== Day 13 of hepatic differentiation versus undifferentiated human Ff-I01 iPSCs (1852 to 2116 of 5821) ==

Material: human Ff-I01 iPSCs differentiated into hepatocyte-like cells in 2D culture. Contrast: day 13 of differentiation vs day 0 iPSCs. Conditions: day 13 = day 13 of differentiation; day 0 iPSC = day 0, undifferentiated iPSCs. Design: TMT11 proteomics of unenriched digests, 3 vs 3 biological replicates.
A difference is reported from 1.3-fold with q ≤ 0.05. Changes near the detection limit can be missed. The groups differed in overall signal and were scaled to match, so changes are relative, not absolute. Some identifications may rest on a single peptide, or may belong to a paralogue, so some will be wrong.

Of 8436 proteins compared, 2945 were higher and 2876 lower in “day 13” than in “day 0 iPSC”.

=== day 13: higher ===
• SRPRB – Signal recognition particle receptor subunit beta; 3.9-fold, 3/3 agree
• HLA-DRB1 – HLA class II histocompatibility antigen, DRB1 beta chain; 3.9-fold, 3/3 agree
• BPHL – Serine hydrolase BPHL; 3.9-fold, 3/3 agree
• MOSPD1 – Motile sperm domain-containing protein 1; 3.9-fold, 3/3 agree
• LRRC8E – Volume-regulated anion channel subunit LRRC8E; 3.9-fold, 3/3 agree
• SEMA7A – Semaphorin-7A; 3.9-fold, 3/3 agree
• PEX16 – Peroxisomal membrane protein PEX16; 3.9-fold, 3/3 agree
• TMUB1 – Transmembrane and ubiquitin-like domain-containing protein 1; 3.9-fold, 3/3 agree
• SYNGR1 – Synaptogyrin-1; 3.9-fold, 3/3 agree
• WDFY3 – WD repeat and FYVE domain-containing protein 3; 3.9-fold, 3/3 agree
• RND1 – Rho-related GTP-binding protein Rho6; 3.9-fold, 2/2 agree
• ATP1B1 – Sodium/potassium-transporting ATPase subunit beta-1; 3.9-fold, 3/3 agree
• PPFIBP2 – Liprin-beta-2; 3.9-fold, 3/3 agree
• ADAM10 – Disintegrin and metalloproteinase domain-containing protein 10; 3.9-fold, 3/3 agree
• CALR – Calreticulin; 3.9-fold, 3/3 agree
• GRAMD4 – GRAM domain-containing protein 4; 3.9-fold, 3/3 agree
• GOLGA5 – Golgin subfamily A member 5; 3.9-fold, 3/3 agree
• DCXR – L-xylulose reductase; 3.9-fold, 3/3 agree
• GOLGA3 – Golgin subfamily A member 3; 3.9-fold, 3/3 agree
• TM9SF4 – Transmembrane 9 superfamily member 4; 3.9-fold, 3/3 agree
• SNX14 – Sorting nexin-14; 3.9-fold, 3/3 agree
• ATP13A1 – Endoplasmic reticulum transmembrane helix translocase; 3.9-fold, 3/3 agree
• CCDC8 – Coiled-coil domain-containing protein 8; 3.9-fold, 3/3 agree
• STOML1 – Stomatin-like protein 1; 3.9-fold, 3/3 agree
• BORCS8 – BLOC-1-related complex subunit 8; 3.8-fold, 3/3 agree
• ERLEC1 – Endoplasmic reticulum lectin 1; 3.8-fold, 3/3 agree
• UBIAD1 – UbiA prenyltransferase domain-containing protein 1; 3.8-fold, 3/3 agree
• RHOG – Rho-related GTP-binding protein RhoG; 3.8-fold, 3/3 agree
• MGAT2 – Alpha-1,6-mannosyl-glycoprotein 2-beta-N-acetylglucosaminyltransferase; 3.8-fold, 3/3 agree
• B4GAT1 – Beta-1,4-glucuronyltransferase 1; 3.8-fold, 3/3 agree
• SNTB1 – Beta-1-syntrophin; 3.8-fold, 3/3 agree
• MFAP3 – Microfibril-associated glycoprotein 3; 3.8-fold, 3/3 agree
• ARSB – Arylsulfatase B; 3.8-fold, 3/3 agree
• CTSD – Cathepsin D; 3.8-fold, 3/3 agree
• DOLPP1 – Dolichyldiphosphatase 1; 3.8-fold, 3/3 agree
• SLC25A22 – Mitochondrial glutamate carrier 1; 3.8-fold, 3/3 agree
• DNAJC16 – DnaJ homolog subfamily C member 16; 3.8-fold, 3/3 agree
• LBR – Delta(14)-sterol reductase LBR; 3.8-fold, 3/3 agree
• ZAP70 – Tyrosine-protein kinase ZAP-70; 3.8-fold, 3/3 agree
• PLEKHG5 – Pleckstrin homology domain-containing family G member 5; 3.8-fold, 2/2 agree
• EFR3A – Protein EFR3 homolog A; 3.8-fold, 3/3 agree
• TMEM38B – Trimeric intracellular cation channel type B; 3.8-fold, 3/3 agree
• POFUT2 – GDP-fucose protein O-fucosyltransferase 2; 3.8-fold, 3/3 agree
• TMEM35B – Transmembrane protein 35B; 3.8-fold, 2/2 agree
• PALM – Paralemmin-1; 3.8-fold, 3/3 agree
• RNF149 – E3 ubiquitin-protein ligase RNF149; 3.8-fold, 3/3 agree
• TEX2 – Testis-expressed protein 2; 3.8-fold, 3/3 agree
• ATP6AP1 – V-type proton ATPase subunit S1; 3.8-fold, 3/3 agree
• DAGLA – Diacylglycerol lipase-alpha; 3.8-fold, 3/3 agree
• SUCO – SUN domain-containing ossification factor; 3.8-fold, 3/3 agree
• ELMOD2 – ELMO domain-containing protein 2; 3.7-fold, 3/3 agree
• RHBDD2 – Rhomboid domain-containing protein 2; 3.7-fold, 3/3 agree
• SLC39A11 – Zinc transporter ZIP11; 3.7-fold, 3/3 agree
• ADPGK – ADP-dependent glucokinase; 3.7-fold, 3/3 agree
• ST7 – Suppressor of tumorigenicity 7 protein; 3.7-fold, 3/3 agree
• CHCHD10 – Coiled-coil-helix-coiled-coil-helix domain-containing protein 10, mitochondrial; 3.7-fold, 2/2 agree
• ALG9 – Alpha-1,2-mannosyltransferase ALG9; 3.7-fold, 3/3 agree
• CYP1B1 – Cytochrome P450 1B1; 3.7-fold, 2/2 agree
• LTBP1 – Latent-transforming growth factor beta-binding protein 1; 3.7-fold, 3/3 agree
• TMEM179B – Transmembrane protein 179B; 3.7-fold, 3/3 agree
• FAF2 – FAS-associated factor 2; 3.7-fold, 3/3 agree
• INF2 – Inverted formin-2; 3.7-fold, 3/3 agree
• NEO1 – Neogenin; 3.7-fold, 3/3 agree
• MANBA – Beta-mannosidase; 3.7-fold, 3/3 agree
• NAV2 – Neuron navigator 2; 3.7-fold, 3/3 agree
• CREB3L2 – Cyclic AMP-responsive element-binding protein 3-like protein 2; 3.7-fold, 3/3 agree
• FAM177A1 – Protein FAM177A1; 3.7-fold, 3/3 agree
• NCLN – BOS complex subunit NCLN; 3.7-fold, 3/3 agree
• ABCD3 – ATP-binding cassette sub-family D member 3; 3.7-fold, 3/3 agree
• TCIRG1 – V-type proton ATPase 116 kDa subunit a 3; 3.7-fold, 3/3 agree
• CSNK1G1 – Casein kinase I isoform gamma-1; 3.7-fold, 3/3 agree
• FKBP10 – Peptidyl-prolyl cis-trans isomerase FKBP10; 3.7-fold, 3/3 agree
• EXT1 – Exostosin-1; 3.7-fold, 3/3 agree
• BTN2A1 – Butyrophilin subfamily 2 member A1; 3.7-fold, 3/3 agree
• TMEM263 – Transmembrane protein 263; 3.7-fold, 3/3 agree
• NRG1 – Pro-neuregulin-1, membrane-bound isoform; 3.7-fold, 2/2 agree
• LMBRD2 – G-protein coupled receptor-associated protein LMBRD2; 3.7-fold, 3/3 agree
• CSGALNACT2 – Chondroitin sulfate N-acetylgalactosaminyltransferase 2; 3.7-fold, 3/3 agree
• GREM2 – Gremlin-2; 3.7-fold, 3/3 agree
• DERL2 – Derlin-2; 3.7-fold, 3/3 agree
• CHST3 – Carbohydrate sulfotransferase 3; 3.7-fold, 3/3 agree
• MROH1 – Maestro heat-like repeat-containing protein family member 1; 3.7-fold, 3/3 agree
• SLC44A2 – Choline transporter-like protein 2; 3.7-fold, 3/3 agree
• SLC25A10 – Mitochondrial dicarboxylate carrier; 3.7-fold, 3/3 agree
• SLC25A5 – ADP/ATP translocase 2; 3.7-fold, 3/3 agree
• EPS8L2 – Epidermal growth factor receptor kinase substrate 8-like protein 2; 3.7-fold, 3/3 agree
• TTC7A – Tetratricopeptide repeat protein 7A; 3.7-fold, 3/3 agree
• DLAT – Dihydrolipoyllysine-residue acetyltransferase component of pyruvate dehydrogenase complex, mitochondrial; 3.7-fold, 3/3 agree
• BSPRY – B box and SPRY domain-containing protein; 3.7-fold, 3/3 agree
• CAT – Catalase; 3.7-fold, 3/3 agree
• SQLE – Squalene monooxygenase; 3.7-fold, 3/3 agree
• ADGRG6 – Adhesion G-protein coupled receptor G6; 3.6-fold, 2/2 agree
• PICALM – Phosphatidylinositol-binding clathrin assembly protein; 3.6-fold, 3/3 agree
• CCDC47 – PAT complex subunit CCDC47; 3.6-fold, 3/3 agree
• COL1A2 – Collagen alpha-2(I) chain; 3.6-fold, 3/3 agree
• TMCO1 – Calcium load-activated calcium channel; 3.6-fold, 3/3 agree
• TMED4 – Transmembrane emp24 domain-containing protein 4; 3.6-fold, 3/3 agree
• CLCC1 – Chloride channel CLIC-like protein 1; 3.6-fold, 3/3 agree
• UTS2 – Urotensin-2; 3.6-fold, 3/3 agree
• SPHK2 – Sphingosine kinase 2; 3.6-fold, 3/3 agree
• PPM1L – Protein phosphatase 1L; 3.6-fold, 3/3 agree
• SLC27A3 – Long-chain fatty acid transport protein 3; 3.6-fold, 3/3 agree
• SVIL – Supervillin; 3.6-fold, 3/3 agree
• RAB1A – Ras-related protein Rab-1A; 3.6-fold, 3/3 agree
• HMGN4 – High mobility group nucleosome-binding domain-containing protein 4; 3.6-fold, 3/3 agree
• RASA4B – Ras GTPase-activating protein 4; 3.6-fold, 3/3 agree
• DPY19L4 – Probable C-mannosyltransferase DPY19L4; 3.6-fold, 2/2 agree
• MFAP2 – Microfibrillar-associated protein 2; 3.6-fold, 3/3 agree
• ENTPD4 – Ectonucleoside triphosphate diphosphohydrolase 4; 3.6-fold, 3/3 agree
• TOLLIP – Toll-interacting protein; 3.6-fold, 3/3 agree
• RAB43 – Ras-related protein Rab-43; 3.6-fold, 3/3 agree
• TMEM184C – Transmembrane protein 184C; 3.6-fold, 3/3 agree
• FAM162A – Protein FAM162A; 3.6-fold, 3/3 agree
• RSPRY1 – RING finger and SPRY domain-containing protein 1; 3.6-fold, 3/3 agree
• PTPRJ – Receptor-type tyrosine-protein phosphatase eta; 3.6-fold, 3/3 agree
• CNNM3 – Metal transporter CNNM3; 3.6-fold, 3/3 agree
• FBXO2 – F-box only protein 2; 3.6-fold, 3/3 agree
• HYOU1 – Hypoxia up-regulated protein 1; 3.6-fold, 3/3 agree
• PVR – Poliovirus receptor; 3.6-fold, 3/3 agree
• STARD3NL – MLN64 N-terminal domain homolog; 3.6-fold, 3/3 agree
• EFCAB14 – EF-hand calcium-binding domain-containing protein 14; 3.6-fold, 3/3 agree
• MGAT4B – Alpha-1,3-mannosyl-glycoprotein 4-beta-N-acetylglucosaminyltransferase B; 3.6-fold, 3/3 agree
• TMED9 – Transmembrane emp24 domain-containing protein 9; 3.6-fold, 3/3 agree
• MPDU1 – Mannose-P-dolichol utilization defect 1 protein; 3.6-fold, 3/3 agree
• SRPRA – Signal recognition particle receptor subunit alpha; 3.6-fold, 3/3 agree
• STX7 – Syntaxin-7; 3.6-fold, 3/3 agree
• ARRB1 – Beta-arrestin-1; 3.5-fold, 3/3 agree
• SLC35A3 – UDP-N-acetylglucosamine transporter; 3.5-fold, 2/2 agree
• KIAA1217 – Sickle tail protein homolog; 3.5-fold, 3/3 agree
• USE1 – Vesicle transport protein USE1; 3.5-fold, 3/3 agree
• VDAC2 – Non-selective voltage-gated ion channel VDAC2; 3.5-fold, 3/3 agree
• GBP2 – Guanylate-binding protein 2; 3.5-fold, 3/3 agree

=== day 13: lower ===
• FKBP4 – Peptidyl-prolyl cis-trans isomerase FKBP4; 2.9-fold, 3/3 agree
• HAUS2 – HAUS augmin-like complex subunit 2; 2.9-fold, 3/3 agree
• STMN2 – Stathmin; 2.9-fold, 3/3 agree
• FTO – Alpha-ketoglutarate-dependent dioxygenase FTO; 2.9-fold, 3/3 agree
• PPP2CB – Serine/threonine-protein phosphatase 2A catalytic subunit beta isoform; 2.9-fold, 3/3 agree
• POLI – DNA polymerase iota; 2.9-fold, 3/3 agree
• GEMIN7 – Gem-associated protein 7; 2.9-fold, 3/3 agree
• PPIA – Peptidyl-prolyl cis-trans isomerase A; 2.9-fold, 3/3 agree
• EEF2 – Elongation factor 2; 2.9-fold, 3/3 agree
• CDC16 – Cell division cycle protein 16 homolog; 2.9-fold, 3/3 agree
• ARL6IP4 – ADP-ribosylation factor-like protein 6-interacting protein 4; 2.8-fold, 3/3 agree
• UBAC1 – Ubiquitin-associated domain-containing protein 1; 2.8-fold, 3/3 agree
• BID – BH3-interacting domain death agonist; 2.8-fold, 3/3 agree
• XRCC4 – DNA repair protein XRCC4; 2.8-fold, 3/3 agree
• RBCK1 – RanBP-type and C3HC4-type zinc finger-containing protein 1; 2.8-fold, 2/2 agree
• PSMB2 – Proteasome subunit beta type-2; 2.8-fold, 3/3 agree
• ZNRD2 – Protein ZNRD2; 2.8-fold, 3/3 agree
• TKFC – Triokinase/FMN cyclase; 2.8-fold, 3/3 agree
• CCT5 – T-complex protein 1 subunit epsilon; 2.8-fold, 3/3 agree
• PFDN6 – Prefoldin subunit 6; 2.8-fold, 3/3 agree
• MEA1 – Male-enhanced antigen 1; 2.8-fold, 3/3 agree
• CCT2 – T-complex protein 1 subunit beta; 2.8-fold, 3/3 agree
• KNL1 – Outer kinetochore KNL1 complex subunit KNL1; 2.8-fold, 3/3 agree
• TSEN54 – tRNA-splicing endonuclease subunit Sen54; 2.8-fold, 3/3 agree
• TBCE – Tubulin-specific chaperone E; 2.8-fold, 3/3 agree
• UBXN7 – UBX domain-containing protein 7; 2.8-fold, 3/3 agree
• LHPP – Phospholysine phosphohistidine inorganic pyrophosphate phosphatase; 2.8-fold, 3/3 agree
• POLR2M – DNA-directed RNA polymerase II subunit GRINL1A, isoforms 4/5; 2.8-fold, 3/3 agree
• GMDS – GDP-mannose 4,6 dehydratase; 2.8-fold, 3/3 agree
• NARS1 – Asparagine--tRNA ligase, cytoplasmic; 2.8-fold, 3/3 agree
• CNBP – CCHC-type zinc finger nucleic acid binding protein; 2.8-fold, 3/3 agree
• FIRRM – FIGNL1-interacting regulator of recombination and mitosis; 2.8-fold, 2/2 agree
• CCT7 – T-complex protein 1 subunit eta; 2.8-fold, 3/3 agree
• ZNF330 – Zinc finger protein 330; 2.8-fold, 3/3 agree
• ZIC2 – Zinc finger protein ZIC 2; 2.8-fold, 2/2 agree
• SSB – Lupus La protein; 2.8-fold, 3/3 agree
• TBCB – Tubulin-folding cofactor B; 2.8-fold, 3/3 agree
• PPM1A – Protein phosphatase 1A; 2.8-fold, 3/3 agree
• NOSIP – Nitric oxide synthase-interacting protein; 2.8-fold, 3/3 agree
• FAM111B – Serine protease FAM111B; 2.8-fold, 3/3 agree
• IFT22 – Intraflagellar transport protein 22 homolog; 2.8-fold, 3/3 agree
• STK38L – Serine/threonine-protein kinase 38-like; 2.8-fold, 3/3 agree
• PSMD10 – 26S proteasome non-ATPase regulatory subunit 10; 2.8-fold, 3/3 agree
• ANP32A – Acidic leucine-rich nuclear phosphoprotein 32 family member A; 2.8-fold, 3/3 agree
• SRA1 – Steroid receptor RNA activator 1; 2.8-fold, 3/3 agree
• RPAP3 – RNA polymerase II-associated protein 3; 2.8-fold, 3/3 agree
• NIF3L1 – NIF3-like protein 1; 2.8-fold, 3/3 agree
• AGTPBP1 – Cytosolic carboxypeptidase 1; 2.8-fold, 3/3 agree
• RWDD4 – RWD domain-containing protein 4; 2.8-fold, 3/3 agree
• HAPSTR1 – HUWE1-associated protein modifying stress responses 1; 2.8-fold, 3/3 agree
• FAM118B – Protein FAM118B; 2.8-fold, 3/3 agree
• MUTYH – Adenine DNA glycosylase; 2.8-fold, 3/3 agree
• RRM2B – Ribonucleoside-diphosphate reductase subunit M2 B; 2.8-fold, 3/3 agree
• AAR2 – Protein AAR2 homolog; 2.8-fold, 3/3 agree
• SPINDOC – Spindlin interactor and repressor of chromatin-binding protein; 2.8-fold, 3/3 agree
• UBE2O – (E3-independent) E2 ubiquitin-conjugating enzyme; 2.8-fold, 3/3 agree
• COPS3 – COP9 signalosome complex subunit 3; 2.8-fold, 3/3 agree
• TRIM37 – E3 ubiquitin-protein ligase TRIM37; 2.8-fold, 3/3 agree
• UBE2I – SUMO-conjugating enzyme UBC9; 2.8-fold, 3/3 agree
• NOVA1 – RNA-binding protein Nova-1; 2.8-fold, 3/3 agree
• LMO4 – LIM domain transcription factor LMO4; 2.8-fold, 3/3 agree
• DRAP1 – Dr1-associated corepressor; 2.8-fold, 3/3 agree
• ITGA2 – Integrin alpha-2; 2.8-fold, 3/3 agree
• ADPRH – ADP-ribosylhydrolase ARH1; 2.8-fold, 3/3 agree
• CIP2A – Protein CIP2A; 2.8-fold, 3/3 agree
• SIX5 – Homeobox protein SIX5; 2.8-fold, 3/3 agree
• TARBP1 – tRNA (guanosine(18)-2'-O)-methyltransferase TARBP1; 2.8-fold, 3/3 agree
• ANTXR1 – Anthrax toxin receptor 1; 2.8-fold, 3/3 agree
• PLXDC2 – Plexin domain-containing protein 2; 2.7-fold, 2/2 agree
• MMS19 – MMS19 nucleotide excision repair protein homolog; 2.7-fold, 3/3 agree
• ELP6 – Elongator complex protein 6; 2.7-fold, 3/3 agree
• NET1 – Neuroepithelial cell-transforming gene 1 protein; 2.7-fold, 2/2 agree
• CTPS2 – CTP synthase 2; 2.7-fold, 3/3 agree
• PA2G4 – Proliferation-associated protein 2G4; 2.7-fold, 3/3 agree
• PAAF1 – Proteasomal ATPase-associated factor 1; 2.7-fold, 3/3 agree
• RBBP4 – Histone-binding protein RBBP4; 2.7-fold, 3/3 agree
• LZTFL1 – Leucine zipper transcription factor-like protein 1; 2.7-fold, 3/3 agree
• BROX – BRO1 domain-containing protein BROX; 2.7-fold, 3/3 agree
• APIP – Methylthioribulose-1-phosphate dehydratase; 2.7-fold, 3/3 agree
• ELP5 – Elongator complex protein 5; 2.7-fold, 3/3 agree
• ACTMAP – Actin maturation protease; 2.7-fold, 2/2 agree
• HAUS3 – HAUS augmin-like complex subunit 3; 2.7-fold, 3/3 agree
• CCDC86 – Coiled-coil domain-containing protein 86; 2.7-fold, 3/3 agree
• GLRX3 – Glutaredoxin-3; 2.7-fold, 3/3 agree
• KDM2B – Lysine-specific demethylase 2B; 2.7-fold, 3/3 agree
• UBE2D1 – Ubiquitin-conjugating enzyme E2 D1; 2.7-fold, 3/3 agree
• CARMIL2 – Capping protein, Arp2/3 and myosin-I linker protein 2; 2.7-fold, 3/3 agree
• BOLA2 – BolA-like protein 2; 2.7-fold, 3/3 agree
• SPAST – Spastin; 2.7-fold, 3/3 agree
• DHX36 – ATP-dependent RNA helicase DHX36; 2.7-fold, 3/3 agree
• ZMYM2 – Zinc finger MYM-type protein 2; 2.7-fold, 3/3 agree
• REPIN1 – DNA-binding protein REPIN1; 2.7-fold, 3/3 agree
• DBI – Acyl-CoA-binding protein; 2.7-fold, 3/3 agree
• GTF2A1 – Transcription initiation factor IIA subunit 1; 2.7-fold, 3/3 agree
• SRI – Sorcin; 2.7-fold, 3/3 agree
• ARIH1 – E3 ubiquitin-protein ligase ARIH1; 2.7-fold, 3/3 agree
• CNDP2 – Cytosolic non-specific dipeptidase; 2.7-fold, 3/3 agree
• PIH1D1 – PIH1 domain-containing protein 1; 2.7-fold, 3/3 agree
• RBBP7 – Histone-binding protein RBBP7; 2.7-fold, 3/3 agree
• CLSPN – Claspin; 2.7-fold, 3/3 agree
• MYO1E – Unconventional myosin-Ie; 2.7-fold, 3/3 agree
• CARS1 – Cysteine--tRNA ligase, cytoplasmic; 2.7-fold, 3/3 agree
• TCEAL8 – Transcription elongation factor A protein-like 8; 2.7-fold, 2/2 agree
• METTL2B – tRNA N(3)-cytidine methyltransferase METTL2B; 2.7-fold, 3/3 agree
• PAPOLA – Poly(A) polymerase alpha; 2.7-fold, 3/3 agree
• CECR2 – Chromatin remodeling regulator CECR2; 2.7-fold, 3/3 agree
• PRNPIP – ERI1 exoribonuclease 3; 2.7-fold, 3/3 agree
• BOD1 – Biorientation of chromosomes in cell division protein 1; 2.7-fold, 3/3 agree
• PSME2 – Proteasome activator complex subunit 2; 2.7-fold, 3/3 agree
• TTC28 – Tetratricopeptide repeat protein 28; 2.7-fold, 3/3 agree
• YBX2 – Y-box-binding protein 2; 2.7-fold, 3/3 agree
• SYN1 – Synapsin-1; 2.7-fold, 3/3 agree
• PNO1 – RNA-binding protein PNO1; 2.7-fold, 3/3 agree
• ORC4 – Origin recognition complex subunit 4; 2.7-fold, 3/3 agree
• NAA25 – N-alpha-acetyltransferase 25, NatB auxiliary subunit; 2.7-fold, 3/3 agree
• KATNB1 – Katanin p80 WD40 repeat-containing subunit B1; 2.7-fold, 3/3 agree
• PCBP1 – Poly(rC)-binding protein 1; 2.7-fold, 3/3 agree
• DDX19B – ATP-dependent RNA helicase DDX19B; 2.7-fold, 3/3 agree
• SNRPD1 – Small nuclear ribonucleoprotein Sm D1; 2.7-fold, 3/3 agree
• TAF1C – TATA box-binding protein-associated factor RNA polymerase I subunit C; 2.7-fold, 3/3 agree
• GMPR2 – GMP reductase; 2.7-fold, 3/3 agree
• EXOSC9 – Exosome complex component RRP45; 2.7-fold, 3/3 agree
• SLAIN1 – SLAIN motif-containing protein 1; 2.7-fold, 3/3 agree
• ANAPC7 – Anaphase-promoting complex subunit 7; 2.7-fold, 3/3 agree
• RPRD1A – Regulation of nuclear pre-mRNA domain-containing protein 1A; 2.7-fold, 3/3 agree
• KDM3A – Lysine-specific demethylase 3A; 2.7-fold, 3/3 agree
• DPH1 – Diphthamide biosynthesis protein 1; 2.7-fold, 2/2 agree
• LRRC42 – Leucine-rich repeat-containing protein 42; 2.7-fold, 3/3 agree
• NHLRC2 – NHL repeat-containing protein 2; 2.7-fold, 3/3 agree
• TCP1 – T-complex protein 1 subunit alpha; 2.7-fold, 3/3 agree
• TLK1 – Serine/threonine-protein kinase tousled-like 1; 2.7-fold, 3/3 agree
• DCAF1 – DDB1- and CUL4-associated factor 1; 2.7-fold, 3/3 agree
• CCDC43 – Coiled-coil domain-containing protein 43; 2.7-fold, 3/3 agree